**PF3D7_1401800 – Choline kinase, Plasmodium falciparum**

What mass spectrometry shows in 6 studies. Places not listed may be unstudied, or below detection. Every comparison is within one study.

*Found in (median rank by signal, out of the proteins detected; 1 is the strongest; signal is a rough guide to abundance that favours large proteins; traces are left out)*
- asexual blood stage (Plasmodium falciparum with Homo sapiens)	#770 of 5900 (1 study)
- cultured cells (Plasmodium falciparum with Homo sapiens)	#580 of 2600 (1 study)
- stage V gametocytes	#720 of 2300 (1 study)
- cultured cells	#1100 of 3800 (2 studies)
- gametocytes	#2800 of 4300 (1 study)

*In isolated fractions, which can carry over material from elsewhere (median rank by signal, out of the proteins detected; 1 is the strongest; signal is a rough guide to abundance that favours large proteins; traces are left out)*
- gametocytes, 45-60% sucrose fraction	#380 of 1700 (1 study)